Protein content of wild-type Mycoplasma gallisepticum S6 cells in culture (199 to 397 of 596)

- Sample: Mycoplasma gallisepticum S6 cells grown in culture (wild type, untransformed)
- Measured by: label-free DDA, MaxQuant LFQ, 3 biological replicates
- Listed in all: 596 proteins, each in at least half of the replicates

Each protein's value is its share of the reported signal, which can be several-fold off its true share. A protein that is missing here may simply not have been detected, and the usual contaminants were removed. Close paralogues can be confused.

199. Lipoprotein (GCW_00980) [A0A0F6CK58]: 0.098%
200. Lipoprotein (GCW_03440) [A0A0F6CL94]: 0.098%
201. 50S ribosomal protein L27 (rpmA) [A0A0F6CKM6]: 0.098%
202. 30S ribosomal protein S16 (rpsP) [A0A0F6CLA9]: 0.097%
203. Adenine phosphoribosyltransferase (apt) [A0A0F6CK78]: 0.096%
204. 50S ribosomal protein L32 (rpmF) [A0A0F6CK42]: 0.096%
205. 50S ribosomal protein L31 (rpmE) [A0A0F6CK31]: 0.094%
206. Valine--tRNA ligase (valS) [A0A0F6CL55]: 0.093%
207. Spermidine/putrescine ABC transportersubstrate-binding protein (potD) [A0A0F6CKW0]: 0.093%
208. Uncharacterized protein (GCW_01415) [A0A0F6CKC5]: 0.092%
209. Transketolase (tktA_2) [A0A0F6CL58]: 0.092%
210. Ribosome-binding ATPase YchF (ychF) [A0A0F6CLE3]: 0.09%
211. Phenylalanine--tRNA ligase beta subunit (pheT) [A0A0F6CLY5]: 0.09%
212. Esterase (GCW_01235) [A0A0F6CK96]: 0.089%
213. DUF31 putative peptidase (GCW_03690) [A0A0F6CLE0]: 0.088%
214. CTP synthase (pyrG) [A0A0F6CK76]: 0.088%
215. Flavodoxin (GCW_01535) [A0A0F6CKD8]: 0.087%
216. Putative peptidase (DUF31) (GCW_03900) [A0A0F6CLH1]: 0.087%
217. Uncharacterized protein (GCW_01250) [A0A0F6CK99]: 0.087%
218. Thioredoxin (trxA_1) [A0A0F6CJY6]: 0.086%
219. 50S ribosomal protein L13 (rplM) [A0A0F6CKG3]: 0.085%
220. Arginine--tRNA ligase (argS) [A0A0F6CJS0]: 0.085%
221. Uncharacterized protein (GCW_91852) [A0A0F6CLX7]: 0.083%
222. Serine hydroxymethyltransferase (glyA) [A0A0F6CKG0]: 0.082%
223. Proline--tRNA ligase (proS) [A0A0F6CKA4]: 0.081%
224. Aspartyl/glutamyl-tRNA amidotransferase subunitA (gatA) [A0A0F6CL91]: 0.081%
225. 50S ribosomal protein L10 (rplJ) [A0A0F6CK40]: 0.079%
226. Signal recognition particle protein (ffh) [A0A0F6CKF8]: 0.079%
227. Tyrosine--tRNA ligase (tyrS) [A0A0F6CKF9]: 0.078%
228. Methionine aminopeptidase (map) [A0A0F6CJX5]: 0.078%
229. ATP synthase subunit b (atpF) [A0A0F6CKH1]: 0.076%
230. 50S ribosomal protein L33 (rpmG) [A0A0F6CKU2]: 0.076%
231. VlhA.1.01 variable lipoprotein family protein (GCW_02390) [A0A0F6CKS1]: 0.076%
232. Ribose-phosphate pyrophosphokinase (prsA) [A0A0F6CL62]: 0.076%
233. DivIVA domain-containing protein (GCW_02275) [A0A0F6CKQ7]: 0.073%
234. Prominin-like protein, eukaryotic transmembrane protein, stem-cell marker (GCW_02985) [A0A0F6CL16]: 0.073%
235. HPr kinase/phosphorylase (hprK) [A0A0F6CLI9]: 0.072%
236. dUTPase (GCW_02035) [A0A0F6CKM1]: 0.071%
237. 30S ribosomal protein S20 (rpsT) [A0A0F6CK21]: 0.071%
238. DNA ligase (lig) [A0A0F6CLH5]: 0.07%
239. Metal-dependent phosphohydrolase (GCW_04005) [A0A0F6CLI5]: 0.07%
240. DNA primase (dnaG) [A0A0F6CKP4]: 0.07%
241. Phenylalanine--tRNA ligase alpha subunit (pheS) [A0A0F6CLY4]: 0.07%
242. Tryptophan--tRNA ligase (trpS) [A0A0F6CL36]: 0.07%
243. Elongation factor P (efp) [A0A0F6CL01]: 0.07%
244. Single-stranded DNA-binding protein (ssb) [A0A0F6CL98]: 0.07%
245. Glycine--tRNA ligase (glyS) [A0A0F6CKP5]: 0.068%
246. DNA-directed DNA polymerase (dnaE) [A0A0F6CKB4]: 0.068%
247. Nucleoid-associated protein GCW_03390 (ybaB) [A0A0F6CL84]: 0.068%
248. p32 adhesin (mgc2) [A0A0F6CK68]: 0.067%
249. 30S ribosomal protein S17 (rpsQ) [A0A0F6CJW3]: 0.067%
250. UvrABC system protein B (uvrB) [A0A0F6CJU3]: 0.067%
251. Ribonuclease Y (rny) [A0A0F6CKW5]: 0.066%
252. Transmembrane protein (GCW_03840) [A0A0F6CLG4]: 0.066%
253. tRNA uridine 5-carboxymethylaminomethyl modification enzyme MnmG (gidA) [A0A0F6CLC6]: 0.065%
254. Calcineurin-like phosphoesterase (GCW_02135) [A0A0F6CKN3]: 0.065%
255. Putative peptidase (DUF31) (GCW_03965) [A0A0F6CLI0]: 0.064%
256. Uncharacterized protein (GCW_01260) [A0A0F6CKA1]: 0.064%
257. Uncharacterized protein (GCW_02510) [A0A0F6CKT5]: 0.064%
258. Glycerol-3-phosphate dehydrogenase (gpsA) [A0A0F6CKF3]: 0.063%
259. Thymidylate synthase (thyA) [A0A0F6CJV1]: 0.063%
260. Cation transport ATPase (mgtA) [A0A0F6CKC0]: 0.063%
261. Chaperone protein DnaJ (dnaJ_2) [A0A0F6CK44]: 0.063%
262. Helicase SNF2 (GCW_03935) [A0A0F6CLH7]: 0.063%
263. Phenylalanine--tRNA ligase beta subunit (GCW_01325) [A0A0F6CKB0]: 0.062%
264. Nicotinate phosphoribosyltransferase (GCW_03475) [A0A0F6CLA1]: 0.062%
265. DUF31 domain-containing protein (GCW_01705) [A0A0F6CKG7]: 0.06%
266. Heat-inducible transcription repressor HrcA (hrcA) [A0A0F6CKL5]: 0.06%
267. 1-acyl-sn-glycerol-3-phosphate acyltransferase (plsC) [A0A0F6CKQ5]: 0.06%
268. VlhA.5.02 variable lipoprotein family protein (GCW_01920) [A0A0F6CKK4]: 0.059%
269. AAA ATPase containing von Willebrand factor type A (VWA) domain (GCW_02300) [A0A0F6CKR0]: 0.059%
270. DNA topoisomerase (ATP-hydrolyzing) (parC) [A0A0F6CKR3]: 0.058%
271. DNA polymerase III subunit gamma/tau (dnaX) [A0A0F6CL85]: 0.058%
272. Signal recognition particle receptor FtsY (ftsY) [A0A0F6CK60]: 0.057%
273. Phosphate ABC transporter (phoU) [A0A0F6CJU7]: 0.057%
274. Ribose 5-phosphate isomerase (rpiB) [A0A0F6CK35]: 0.056%
275. Potassium transporter (trkA) [A0A0F6CKS9]: 0.056%
276. Multidrug and toxic compound extrusion family protein (GCW_00855) [A0A0F6CK46]: 0.055%
277. Histidine--tRNA ligase (hisS) [A0A0F6CK73]: 0.055%
278. Type I restriction enzyme R Protein (GCW_02365) [A0A0F6CKS0]: 0.055%
279. Uncharacterized protein (GCW_02165) [A0A0F6CKN8]: 0.054%
280. 30S ribosomal protein S18 (rpsR) [A0A0F6CL97]: 0.054%
281. Guanylate kinase (gmk) [A0A0F6CLC3]: 0.054%
282. 30S ribosomal protein S14 type Z (rpsN) [A0A0F6CJW7]: 0.053%
283. Chromosome partitioning protein ParA (parA) [A0A0F6CJR4]: 0.053%
284. Choline kinase (licA) [A0A0F6CK67]: 0.052%
285. Arginine deiminase (arcA_1) [A0A0F6CKJ6]: 0.052%
286. Molecular chaperone DnaJ (dnaJ_7) [A0A0F6CLJ7]: 0.051%
287. DNA polymerase III PolC-type (polC) [A0A0F6CLT3]: 0.051%
288. ATP-binding cassette domain of the transporters involved in export of lipoprotein and macrolide, and cell division protein (salX) [A0A0F6CLX0]: 0.05%
289. Energy-coupling factor transporter ATP-binding protein EcfA (cbiO) [A0A0F6CL65]: 0.05%
290. Elongation factor 4 (lepA) [A0A0F6CL42]: 0.05%
291. Protein translocase subunit SecY (secY) [A0A0F6CJX3]: 0.05%
292. Nuclease (GCW_00175) [A0A0F6CJT8]: 0.049%
293. 50S ribosomal protein L16 (rplP) [A0A0F6CJW1]: 0.049%
294. 1-deoxy-D-xylulose-5-phosphate synthase (GCW_02000) [A0A0F6CKL4]: 0.049%
295. Phase-variant protein A (PvpA) domain-containingprotein (pvpA) [A0A0F6CL22]: 0.048%
296. Uncharacterized protein (GCW_01795) [A0A0F6CKI2]: 0.048%
297. Type I restriction endonuclease subunit M (GCW_02355) [A0A0F6CKR8]: 0.047%
298. Uncharacterized protein (GCW_03205) [A0A0F6CL52]: 0.047%
299. Uncharacterized protein (GCW_02685) [A0A0F6CKW4]: 0.047%
300. NAD kinase (ppnK) [A0A0F6CLQ1]: 0.046%
301. DNA helicase (uvrD) [A0A0F6CLZ0]: 0.046%
302. Segregation and condensation protein A (scpA) [A0A0F6CLZ2]: 0.045%
303. Putative inner membrane peptidase (GCW_00700) [A0A0F6CK22]: 0.045%
304. 30S ribosomal protein S21 (rpsU) [A0A0F6CKI3]: 0.045%
305. DNA helicase (dnaB) [A0A0F6CL95]: 0.044%
306. Uridylate kinase (pyrH) [A0A0F6CJZ0]: 0.043%
307. DNA topoisomerase 4 subunit B (parE) [A0A0F6CKR4]: 0.043%
308. Probable endonuclease 4 (nfo) [A0A0F6CKM7]: 0.043%
309. Phosphate import ATP-binding protein PstB (pstB) [A0A0F6CJU6]: 0.042%
310. VlhA.1.01 variable lipoprotein family protein (GCW_01175) [A0A0F6CK89]: 0.042%
311. AAA_31 domain-containing protein (GCW_03620) [A0A0F6CLC7]: 0.042%
312. ATP synthase gamma chain (atpG) [A0A0F6CKH4]: 0.041%
313. 50S ribosomal protein L34 (rpmH) [A0A0F6CJR6]: 0.041%
314. Chromosomal replication initiator protein DnaA (dnaA) [A0A0F6CJR5]: 0.041%
315. Thymidine kinase (tdk) [A0A0F6CLE4]: 0.041%
316. 50S ribosomal protein L28 (rpmB) [A0A0F6CL20]: 0.04%
317. 50S ribosomal protein L14 (rplN) [A0A0F6CJW4]: 0.04%
318. Uncharacterized protein (GCW_01385) [A0A0F6CKB9]: 0.04%
319. S-adenosylmethionine synthetase (GCW_92659) [A0A0F6CM10]: 0.04%
320. ATPase AAA (GCW_03805) [A0A0F6CLF9]: 0.04%
321. VlhA.2.02 variable lipoprotein family protein (vlhA.2.02) [A0A0F6CLP7]: 0.039%
322. Protease (GCW_01215) [A0A0F6CK92]: 0.038%
323. VlhA.3.08 variable lipoprotein family protein (GCW_01170) [A0A0F6CK88]: 0.037%
324. ABC transporter permease (cbiQ) [A0A0F6CL64]: 0.037%
325. tRNA N6-adenosine threonylcarbamoyltransferase (ygjD) [A0A0F6CKV9]: 0.037%
326. 2-C-methyl-D-erythritol 2,4-cyclodiphosphate synthase (ispF) [A0A0F6CLS8]: 0.037%
327. DUF2779 domain-containing protein (GCW_00710) [A0A0F6CK24]: 0.037%
328. ATP synthase subunit delta (atpH) [A0A0F6CKH2]: 0.037%
329. 5-3 exonuclease (exo) [A0A0F6CKB5]: 0.036%
330. Uncharacterized protein (GCW_01355) [A0A0F6CKB3]: 0.036%
331. Uncharacterized protein (GCW_01540) [A0A0F6CKD9]: 0.036%
332. Uncharacterized protein (GCW_03940) [A0A0F6CLH8]: 0.036%
333. Deoxyguanosine kinase (GCW_02775) [A0A0F6CKY2]: 0.036%
334. SAM-dependent methyltransferase (GCW_02185) [A0A0F6CKP2]: 0.036%
335. VlhA.3.07 (vlhA.3.07) [A0A0F6CLV9]: 0.036%
336. Exopolyphosphatase-related protein (GCW_02820) [A0A0F6CKZ0]: 0.035%
337. GTPase Obg (obgE) [A0A0F6CM08]: 0.035%
338. ABC transporter ATP-binding protein (GCW_00115) [A0A0F6CJS8]: 0.035%
339. Amino acid permease (GCW_01790) [A0A0F6CKI1]: 0.034%
340. Glycosyl transferase (GCW_03240) [A0A0F6CL59]: 0.034%
341. Glycosyl transferase (GCW_02155) [A0A0F6CKN6]: 0.034%
342. Guanosine polyphosphate pyrophosphohydrolase (spoT) [A0A0F6CK75]: 0.033%
343. Peptide chain release factor 1 (prfA) [A0A0F6CK32]: 0.033%
344. VlhA.1.01 variable lipoprotein family protein (GCW_01195) [A0A0F6CK90]: 0.033%
345. Peptidyl-tRNA hydrolase (pth) [A0A0F6CLE7]: 0.033%
346. PTS fructose transporter subunit IIABC (fruA) [A0A0F6CLE9]: 0.033%
347. VlhA.1.01 variable lipoprotein family protein (GCW_01960) [A0A0F6CKK7]: 0.032%
348. Segregation and condensation protein B (scpB) [A0A0F6CLZ1]: 0.032%
349. Probable nicotinate-nucleotide adenylyltransferase (nadD) [A0A0F6CKR1]: 0.032%
350. DUF2470 domain-containing protein (GCW_00420) [A0A0F6CJY0]: 0.032%
351. VlhA.1.02 variable lipoprotein family protein (GCW_02405) [A0A0F6CKS2]: 0.032%
352. Histidine triad nucleotide-binding protein (GCW_02870) [A0A0F6CKZ7]: 0.032%
353. Peptidase C1, IgG cleavage protease (cysP) [A0A0F6CKG2]: 0.031%
354. N-acetylmuramoyl-L-alanine amidase (GCW_92794) [A0A0F6CM12]: 0.031%
355. Methionyl-tRNA formyltransferase (fmt) [A0A0F6CK23]: 0.03%
356. Cell division protein FtsK (ftsK) [A0A0F6CJY5]: 0.029%
357. Mgp-operon protein 1 (GCW_00200) [A0A0F6CJU2]: 0.029%
358. Cytidylate kinase (cmk) [A0A0F6CK52]: 0.029%
359. Formamidopyrimidine-DNA glycosylase (mutM) [A0A0F6CKB6]: 0.029%
360. GTPase Der (der) [A0A0F6CK51]: 0.029%
361. Ribonuclease (rnhC) [A0A0F6CLZ3]: 0.029%
362. 30S ribosomal protein S11 (rpsK) [A0A0F6CLB2]: 0.028%
363. F0F1 ATP synthase subunit beta (atpD_2) [A0A0F6CLD8]: 0.028%
364. ABC transporter permease (GCW_00110) [A0A0F6CJS7]: 0.028%
365. Bifunctional protein FolD (folD) [A0A0F6CLI7]: 0.028%
366. 4-hydroxy-3-methylbut-2-en-1-yl diphosphate synthase (flavodoxin) (ispG) [A0A0F6CKG5]: 0.028%
367. Phosphate ABC transporter substrate-bindingprotein (pstS) [A0A0F6CJU4]: 0.027%
368. Putative ribosomal protein (GCW_03230) [A0A0F6CL57]: 0.027%
369. Ribosome-binding factor A (rbfA) [A0A0F6CK11]: 0.026%
370. Uncharacterized protein (GCW_02585) [A0A0F6CKU7]: 0.026%
371. Uncharacterized protein (GCW_00900) [A0A0F6CK53]: 0.026%
372. Uncharacterized protein (GCW_03750) [A0A0F6CLF1]: 0.026%
373. Uncharacterized protein (GCW_04035) [A0A0F6CLJ0]: 0.025%
374. Polymerase/histidinol phosphatase N-terminal domain-containing protein (GCW_01550) [A0A0F6CKE1]: 0.025%
375. Thymidine phosphorylase (deoA) [A0A0F6CL71]: 0.025%
376. Uncharacterized protein (GCW_03860) [A0A0F6CLG7]: 0.024%
377. Aspartyl/glutamyl-tRNA amidotransferase subunitC (gatC) [A0A0F6CL92]: 0.024%
378. Mg296 domain-containing protein (GCW_03485) [A0A0F6CLA2]: 0.024%
379. Pseudouridine synthase (rluA_1) [A0A0F6CK93]: 0.023%
380. Cell division protein FtsZ (ftsZ) [A0A0F6CKQ1]: 0.023%
381. Bifunctional protein: major facilitator superfamily transporter and SAM-dependent methyltransferase (GCW_01525) [A0A0F6CKD6]: 0.023%
382. RNA helicase (GCW_02855) [A0A0F6CKZ4]: 0.023%
383. Aromatic cluster surface protein (GCW_90556) [A0A0F6CLT8]: 0.023%
384. Amino acid permease (potE) [A0A0F6CK82]: 0.022%
385. Acetyl-CoA hydrolase (ach1) [A0A0F6CK16]: 0.022%
386. Heme chaperone HemW (GCW_90995) [A0A0F6CLV5]: 0.022%
387. Uncharacterized protein (GCW_00800) [A0A0F6CLL2]: 0.022%
388. Septation ring formation regulator (GCW_03415) [A0A0F6CL89]: 0.022%
389. DUF31 domain-containing protein (GCW_03070) [A0A0F6CL28]: 0.022%
390. Peptidase U32 (GCW_00685) [A0A0F6CK19]: 0.021%
391. Sugar ABC transporter ATP-binding protein (GCW_03330) [A0A0F6CL76]: 0.021%
392. Multidrug ABC transporter ATP-binding protein (GCW_00550) [A0A0F6CJZ9]: 0.021%
393. Uncharacterized protein (GCW_03015) [A0A0F6CL21]: 0.021%
394. tRNA (guanine-N(7)-)-methyltransferase (trmB) [A0A0F6CKI5]: 0.021%
395. Type I restriction endonuclease subunit S (GCW_02360) [A0A0F6CKR9]: 0.021%
396. Peptidase S8 (GCW_00960) [A0A0F6CK55]: 0.021%
397. Transmembrane protein (GCW_01470) [A0A0F6CLM0]: 0.02%